Proteome of stem-cell-zone cells from human colon organoids engrafted in mouse colon [1-234 of 4686]

Human colon organoids were transplanted into the colon of mice, where they engraft and form human epithelium within the host mucosa. Cells at the crypt base of the engrafted human epithelium, where stem cells reside, were identified by AI-guided image classification and cut out by laser microdissection. Their proteins were measured by label-free mass spectrometry adapted for very small inputs.

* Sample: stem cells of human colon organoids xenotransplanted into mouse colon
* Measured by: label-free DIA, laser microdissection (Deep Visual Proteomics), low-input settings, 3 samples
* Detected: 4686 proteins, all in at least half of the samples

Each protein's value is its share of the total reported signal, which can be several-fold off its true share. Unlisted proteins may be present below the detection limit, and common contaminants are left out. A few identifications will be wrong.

rank	symbol	accession	protein_name	abundance (%)	found_in
1	H2BC18/H2BC9	Q5QNW6	Histone H2B type 2-F	3.3	3/3
2	KRT19	P08727	Keratin, type I cytoskeletal 19	2.6	3/3
3	ACTG1	P63261	Actin, cytoplasmic 2	2.3	3/3
4	KRT8	P05787	Keratin, type II cytoskeletal 8	1.9	3/3
5	H2AC11/H2AC7/H2AC12/…	P0C0S8	Histone H2A type 1	1.5	3/3
6	S100A6	P06703	Protein S100-A6	0.91	3/3
7	H3-3A	P84243	Histone H3.3	0.83	3/3
8	AGR2	O95994	Anterior gradient protein 2 homolog	0.81	3/3
9	KRT18	P05783	Keratin, type I cytoskeletal 18	0.8	3/3
10	H4C1	P62805	Histone H4	0.75	3/3
11	FCGBP	Q9Y6R7	IgGFc-binding protein	0.73	3/3
12	TUBA4A	P68366	Tubulin alpha-4A chain	0.67	3/3
13	EEF1A1	P68104	Elongation factor 1-alpha 1	0.62	3/3
14	TUBB4B	P68371	Tubulin beta-4B chain	0.59	3/3
15	UBC	P0CG48	Polyubiquitin-C	0.52	3/3
16	LGALS4	P56470	Galectin-4	0.51	3/3
17	H3-7	Q5TEC6	Histone H3-7	0.51	3/3
18	CALM2	P0DP24	Calmodulin-2	0.49	3/3
19	H1-4	P10412	Histone H1.4	0.41	3/3
20	YWHAE	P62258	14-3-3 protein epsilon	0.41	3/3
21	LGALS3	P17931	Galectin-3	0.4	3/3
22	HSPA8	P11142	Heat shock cognate 71 kDa protein	0.37	3/3
23	ATP5F1B	P06576	ATP synthase F(1) complex subunit beta, mitochondrial	0.37	3/3
24	PKM	P14618	Pyruvate kinase PKM	0.36	3/3
25	TUBA1A	Q71U36	Tubulin alpha-1A chain	0.34	3/3
26	TUBB	P07437	Tubulin beta chain	0.34	3/3
27	GAPDH	P04406	Glyceraldehyde-3-phosphate dehydrogenase	0.33	3/3
28	ATP5F1A	P25705	ATP synthase F(1) complex subunit alpha, mitochondrial	0.33	3/3
29	PRDX5	P30044	Peroxiredoxin-5, mitochondrial	0.31	3/3
30	TRAP1	Q12931	Heat shock protein 75 kDa, mitochondrial	0.31	3/3
31	LMNA	P02545	Prelamin-A/C	0.29	3/3
32	ATP1A1	P05023	Sodium/potassium-transporting ATPase subunit alpha-1	0.28	3/3
33	HSPA5	P11021	Endoplasmic reticulum chaperone BiP	0.28	3/3
34	ANXA2	P07355	Annexin A2	0.27	3/3
35	HSP90AB1	P08238	Heat shock protein HSP 90-beta	0.27	3/3
36	PPIA	P62937	Peptidyl-prolyl cis-trans isomerase A	0.26	3/3
37	KRT20	P35900	Keratin, type I cytoskeletal 20	0.26	3/3
38	ALDH2	P05091	Aldehyde dehydrogenase, mitochondrial	0.26	3/3
39	CFL1	P23528	Cofilin-1	0.25	3/3
40	PRDX1	Q06830	Peroxiredoxin-1	0.25	3/3
41	HMGCS2	P54868	Hydroxymethylglutaryl-CoA synthase, mitochondrial	0.24	3/3
42	MYH9	P35579	Myosin-9	0.24	3/3
43	SLC25A5	P05141	ADP/ATP translocase 2	0.22	3/3
44	TXN	P10599	Thioredoxin	0.21	3/3
45	H1-5	P16401	Histone H1.5	0.21	3/3
46	ACTN4	O43707	Alpha-actinin-4	0.21	3/3
47	HSPD1	P10809	60 kDa heat shock protein, mitochondrial	0.2	3/3
48	ENO1	P06733	Alpha-enolase	0.2	3/3
49	CKMT1A	P12532	Creatine kinase U-type, mitochondrial	0.19	3/3
50	VIM	P08670	Vimentin	0.19	3/3
51	CLCA1	A8K7I4	Calcium-activated chloride channel regulator 1	0.19	3/3
52	HSP90AA1	P07900	Heat shock protein HSP 90-alpha	0.19	3/3
53	GSN	P06396	Gelsolin	0.19	3/3
54	S100A10	P60903	Protein S100-A10	0.19	3/3
55	HNRNPA2B1	P22626	Heterogeneous nuclear ribonucleoproteins A2/B1	0.19	3/3
56	MT-CO2	P00403	Cytochrome c oxidase subunit 2	0.19	3/3
57	YWHAZ	P63104	14-3-3 protein zeta/delta	0.18	3/3
58	FABP5	Q01469	Fatty acid-binding protein 5	0.18	3/3
59	MYL6	P60660	Myosin light polypeptide 6	0.18	3/3
60	CRIP1	P50238	Cysteine-rich protein 1	0.18	3/3
61	TPM3	P06753	Tropomyosin alpha-3 chain	0.18	3/3
62	EEF2	P13639	Elongation factor 2	0.17	3/3
63	ALDOA	P04075	Fructose-bisphosphate aldolase A	0.16	3/3
64	ADH1C	P00326	Alcohol dehydrogenase 1C	0.16	3/3
65	HSPE1	P61604	10 kDa heat shock protein, mitochondrial	0.16	3/3
66	TAGLN2	P37802	Transgelin-2	0.16	3/3
67	NPM1	P06748	Nucleophosmin	0.16	3/3
68	IDH1	O75874	Isocitrate dehydrogenase [NADP] cytoplasmic	0.15	3/3
69	PFN1	P07737	Profilin-1	0.15	3/3
70	RPL27A	P46776	Large ribosomal subunit protein uL15	0.15	3/3
71	HSPA6	P17066	Heat shock 70 kDa protein 6	0.15	3/3
72	RPSA	P08865	Small ribosomal subunit protein uS2	0.15	3/3
73	YWHAG	P61981	14-3-3 protein gamma	0.15	3/3
74	MUC2	Q02817	Mucin-2	0.15	3/3
75	NME1	P15531	Nucleoside diphosphate kinase A	0.15	3/3
76	HNRNPA1	P09651	Heterogeneous nuclear ribonucleoprotein A1	0.14	3/3
77	SLC25A3	Q00325	Solute carrier family 25 member 3	0.14	3/3
78	S100A4	P26447	Protein S100-A4	0.14	3/3
79	PLEC	Q15149	Plectin	0.14	3/3
80	PIGR	P01833	Polymeric immunoglobulin receptor	0.14	3/3
81	PDIA3	P30101	Protein disulfide-isomerase A3	0.14	3/3
82	COL6A1	P12109	Collagen alpha-1(VI) chain	0.14	3/3
83	NCL	P19338	Nucleolin	0.14	3/3
84	DSP	P15924	Desmoplakin	0.14	3/3
85	TPM2	P07951	Tropomyosin beta chain	0.13	3/3
86	LDHA	P00338	L-lactate dehydrogenase A chain	0.13	3/3
87	COX5A	P20674	Cytochrome c oxidase subunit 5A, mitochondrial	0.13	3/3
88	FBN1	P35555	Fibrillin-1	0.13	3/3
89	AHNAK	Q09666	Neuroblast differentiation-associated protein AHNAK	0.13	3/3
90	S100A11	P31949	Protein S100-A11	0.13	3/3
91	TUFM	P49411	Elongation factor Tu, mitochondrial	0.13	3/3
92	EEF1G	P26641	Elongation factor 1-gamma	0.13	3/3
93	CS	O75390	Citrate synthase, mitochondrial	0.12	3/3
94	COX4I1	P13073	Cytochrome c oxidase subunit 4 isoform 1, mitochondrial	0.12	3/3
95	HNRNPU	Q00839	Heterogeneous nuclear ribonucleoprotein U	0.12	3/3
96	RPS8	P62241	Small ribosomal subunit protein eS8	0.12	3/3
97	PRDX2	P32119	Peroxiredoxin-2	0.12	3/3
98	SRSF3	P84103	Serine/arginine-rich splicing factor 3	0.12	3/3
99	HSPA9	P38646	Stress-70 protein, mitochondrial	0.12	3/3
100	GMDS	O60547	GDP-mannose 4,6 dehydratase	0.12	3/3
101	HNRNPK	P61978	Heterogeneous nuclear ribonucleoprotein K	0.12	3/3
102	PHB1	P35232	Prohibitin 1	0.11	3/3
103	MVP	Q14764	Major vault protein	0.11	3/3
104	COL6A2	P12110	Collagen alpha-2(VI) chain	0.11	3/3
105	TSPAN8	P19075	Tetraspanin-8	0.11	3/3
106	EIF4A1	P60842	Eukaryotic initiation factor 4A-I	0.11	3/3
107	MDH2	P40926	Malate dehydrogenase, mitochondrial	0.11	3/3
108	ACAA2	P42765	3-ketoacyl-CoA thiolase, mitochondrial	0.11	3/3
109	HSP90B1	P14625	Endoplasmin	0.11	3/3
110	RPS26	P62854	Small ribosomal subunit protein eS26	0.11	3/3
111	MYH14	Q7Z406	Myosin-14	0.11	3/3
112	TPM4	P67936	Tropomyosin alpha-4 chain	0.11	3/3
113	PRDX3	P30048	Thioredoxin-dependent peroxide reductase, mitochondrial	0.11	3/3
114	POSTN	Q15063	Periostin	0.11	3/3
115	UQCRC1	P31930	Cytochrome b-c1 complex subunit 1, mitochondrial	0.11	3/3
116	RACK1	P63244	Small ribosomal subunit protein RACK1	0.11	3/3
117	SLC12A2	P55011	Solute carrier family 12 member 2	0.1	3/3
118	GPI	P06744	Glucose-6-phosphate isomerase	0.1	3/3
119	DCN	P07585	Decorin	0.1	2/3
120	COPA	P53621	Coatomer subunit alpha	0.1	3/3
121	GNAI2	P04899	Guanine nucleotide-binding protein G(i) subunit alpha-2	0.1	3/3
122	PDLIM1	O00151	PDZ and LIM domain protein 1	0.1	3/3
123	COX6C	P09669	Cytochrome c oxidase subunit 6C	0.1	3/3
124	RPS3	P23396	Small ribosomal subunit protein uS3	0.1	3/3
125	COL6A3	P12111	Collagen alpha-3(VI) chain	0.1	3/3
126	PSMA1	P25786	Proteasome subunit alpha type-1	0.1	3/3
127	ALDH1B1	P30837	Aldehyde dehydrogenase X, mitochondrial	0.1	3/3
128	RPLP2	P05387	Large ribosomal subunit protein P2	0.099	3/3
129	COX5B	P10606	Cytochrome c oxidase subunit 5B, mitochondrial	0.099	3/3
130	RPS4X	P62701	Small ribosomal subunit protein eS4, X isoform	0.098	3/3
131	JUP	P14923	Junction plakoglobin	0.097	3/3
132	TKT	P29401	Transketolase	0.096	3/3
133	CLTC	Q00610	Clathrin heavy chain 1	0.095	3/3
134	HNRNPC	P07910	Heterogeneous nuclear ribonucleoproteins C1/C2	0.095	3/3
135	PPA1	Q15181	Inorganic pyrophosphatase	0.094	3/3
136	RPS2	P15880	Small ribosomal subunit protein uS5	0.094	3/3
137	AHCY	P23526	Adenosylhomocysteinase	0.093	3/3
138	ARF4	P18085	ADP-ribosylation factor 4	0.093	3/3
139	PTMA	P06454	Prothymosin alpha	0.093	3/3
140	RAC1	P63000	Ras-related C3 botulinum toxin substrate 1	0.092	3/3
141	ARF1	P84077	ADP-ribosylation factor 1	0.092	3/3
142	CDH17	Q12864	Cadherin-17	0.092	3/3
143	LDHB	P07195	L-lactate dehydrogenase B chain	0.092	3/3
144	RPL7	P18124	Large ribosomal subunit protein uL30	0.092	3/3
145	LMNB1	P20700	Lamin-B1	0.09	3/3
146	ITLN1	Q8WWA0	Intelectin-1	0.09	3/3
147	RPS25	P62851	Small ribosomal subunit protein eS25	0.089	3/3
148	HNRNPD	Q14103	Heterogeneous nuclear ribonucleoprotein D0	0.089	3/3
149	RAB1A	P62820	Ras-related protein Rab-1A	0.088	3/3
150	HSPA1A/HSPA1B	P0DMV8	Heat shock 70 kDa protein 1A	0.088	3/3
151	TPI1	P60174	Triosephosphate isomerase	0.087	3/3
152	ACADVL	P49748	Very long-chain specific acyl-CoA dehydrogenase, mitochondrial	0.087	3/3
153	SELENBP1	Q13228	Methanethiol oxidase	0.087	3/3
154	FUS	P35637	RNA-binding protein FUS	0.086	3/3
155	KHDRBS1	Q07666	KH domain-containing, RNA-binding, signal transduction-associated protein 1	0.085	3/3
156	IDH2	P48735	Isocitrate dehydrogenase [NADP], mitochondrial	0.085	3/3
157	MYH11	P35749	Myosin-11	0.085	3/3
158	EEF1B2	P24534	Elongation factor 1-beta	0.085	3/3
159	RPL12	P30050	Large ribosomal subunit protein uL11	0.084	3/3
160	PGK1	P00558	Phosphoglycerate kinase 1	0.084	3/3
161	RPL15	P61313	Large ribosomal subunit protein eL15	0.083	3/3
162	AK3	Q9UIJ7	GTP:AMP phosphotransferase AK3, mitochondrial	0.083	3/3
163	HNRNPA3	P51991	Heterogeneous nuclear ribonucleoprotein A3	0.083	3/3
164	RPS3A	P61247	Small ribosomal subunit protein eS1	0.083	3/3
165	GSTP1	P09211	Glutathione S-transferase P	0.081	3/3
166	MYL12A	P19105	Myosin regulatory light chain 12A	0.08	3/3
167	DLST	P36957	Dihydrolipoyllysine-residue succinyltransferase component of 2-oxoglutarate dehydrogenase complex, mitochondrial	0.079	3/3
168	EZR	P15311	Ezrin	0.078	3/3
169	RPL18	Q07020	Large ribosomal subunit protein eL18	0.078	3/3
170	SFPQ	P23246	Splicing factor, proline- and glutamine-rich	0.078	3/3
171	RPS9	P46781	Small ribosomal subunit protein uS4	0.078	3/3
172	HSD17B10	Q99714	3-hydroxyacyl-CoA dehydrogenase type-2	0.077	3/3
173	S100A9	P06702	Protein S100-A9	0.076	3/3
174	FLNA	P21333	Filamin-A	0.076	3/3
175	LRPPRC	P42704	Leucine-rich PPR motif-containing protein, mitochondrial	0.075	3/3
176	LGALS1	P09382	Galectin-1	0.075	3/3
177	ATP5PD	O75947	ATP synthase peripheral stalk subunit d, mitochondrial	0.075	3/3
178	TMED9	Q9BVK6	Transmembrane emp24 domain-containing protein 9	0.075	3/3
179	EEF1D	P29692	Elongation factor 1-delta	0.075	3/3
180	YWHAB	P31946	14-3-3 protein beta/alpha	0.075	3/3
181	UQCRFS1	P47985	Cytochrome b-c1 complex subunit Rieske, mitochondrial	0.075	3/3
182	ATP5PO	P48047	ATP synthase peripheral stalk subunit OSCP, mitochondrial	0.075	3/3
183	HADH	Q16836	Hydroxyacyl-coenzyme A dehydrogenase, mitochondrial	0.075	3/3
184	CTNNB1	P35222	Catenin beta-1	0.075	3/3
185	CAPZB	P47756	F-actin-capping protein subunit beta	0.074	3/3
186	HADHB	P55084	Trifunctional enzyme subunit beta, mitochondrial	0.074	3/3
187	ATP5F1D	P30049	ATP synthase F(1) complex subunit delta, mitochondrial	0.074	3/3
188	VCL	P18206	Vinculin	0.073	3/3
189	DDX39B	Q13838	Spliceosome RNA helicase DDX39B	0.073	3/3
190	BGN	P21810	Biglycan	0.073	3/3
191	REG4	Q9BYZ8	Regenerating islet-derived protein 4	0.073	3/3
192	VDAC1	P21796	Non-selective voltage-gated ion channel VDAC1	0.073	3/3
193	WDR1	O75083	WD repeat-containing protein 1	0.073	3/3
194	RPL19	P84098	Large ribosomal subunit protein eL19	0.073	3/3
195	IQGAP1	P46940	Ras GTPase-activating-like protein IQGAP1	0.072	3/3
196	CD9	P21926	CD9 antigen	0.072	3/3
197	PPP3CA	Q08209	Protein phosphatase 3 catalytic subunit alpha	0.072	3/3
198	PSME1	Q06323	Proteasome activator complex subunit 1	0.072	3/3
199	ATP5IF1	Q9UII2	ATPase inhibitor, mitochondrial	0.072	3/3
200	RPL8	P62917	Large ribosomal subunit protein uL2	0.071	3/3
201	GOT2	P00505	Aspartate aminotransferase, mitochondrial	0.071	3/3
202	ATP1B1	P05026	Sodium/potassium-transporting ATPase subunit beta-1	0.071	3/3
203	FTH1	P02794	Ferritin heavy chain	0.071	3/3
204	S100A14	Q9HCY8	Protein S100-A14	0.071	3/3
205	PLS1	Q14651	Plastin-1	0.071	3/3
206	ATP5F1C	P36542	ATP synthase F(1) complex subunit gamma, mitochondrial	0.071	3/3
207	ANXA5	P08758	Annexin A5	0.071	3/3
208	MAOA	P21397	Amine oxidase [flavin-containing] A	0.071	3/3
209	FLNB	O75369	Filamin-B	0.071	3/3
210	HADHA	P40939	Trifunctional enzyme subunit alpha, mitochondrial	0.071	3/3
211	CLIC1	O00299	Chloride intracellular channel protein 1	0.07	3/3
212	ALDH1A1	P00352	Aldehyde dehydrogenase 1A1	0.07	3/3
213	P4HB	P07237	Protein disulfide-isomerase	0.07	3/3
214	SRSF6	Q13247	Serine/arginine-rich splicing factor 6	0.07	3/3
215	SRSF2	Q01130	Serine/arginine-rich splicing factor 2	0.07	3/3
216	VIL1	P09327	Villin-1	0.07	3/3
217	RPL23A	P62750	Large ribosomal subunit protein uL23	0.069	3/3
218	DDX17	Q92841	Probable ATP-dependent RNA helicase DDX17	0.069	3/3
219	RAN	P62826	GTP-binding nuclear protein Ran	0.069	3/3
220	ARHGDIA	P52565	Rho GDP-dissociation inhibitor 1	0.069	3/3
221	PDCD6IP	Q8WUM4	Programmed cell death 6-interacting protein	0.069	3/3
222	RPL10A	P62906	Large ribosomal subunit protein uL1	0.068	3/3
223	UGDH	O60701	UDP-glucose 6-dehydrogenase	0.068	3/3
224	NONO	Q15233	Non-POU domain-containing octamer-binding protein	0.068	3/3
225	TAGLN	Q01995	Transgelin	0.067	3/3
226	DECR1	Q16698	2,4-dienoyl-CoA reductase [(3E)-enoyl-CoA-producing], mitochondrial	0.067	3/3
227	GDI2	P50395	Rab GDP dissociation inhibitor beta	0.067	3/3
228	SQOR	Q9Y6N5	Sulfide:quinone oxidoreductase, mitochondrial	0.067	3/3
229	ETFB	P38117	Electron transfer flavoprotein subunit beta	0.066	3/3
230	SSR1	P43307	Translocon-associated protein subunit alpha	0.066	3/3
231	RPL13	P26373	Large ribosomal subunit protein eL13	0.066	3/3
232	SPTBN1	Q01082	Spectrin beta chain, non-erythrocytic 1	0.066	3/3
233	ITGA6	P23229	Integrin alpha-6	0.066	3/3
234	C3	P01024	Complement C3	0.065	3/3

Histones, keratins 8, 18, 19 and 20, and colonic epithelial proteins such as galectin-4, AGR2 and FCGBP rank near the top, in line with colon epithelium that includes some mucus-producing cells. Collagens I and smooth-muscle actin also rank high, so the sample is not purely epithelial and includes stromal material. Proteins were matched against human sequences only, so peptides from the surrounding mouse tissue that are identical in both species can be counted as human.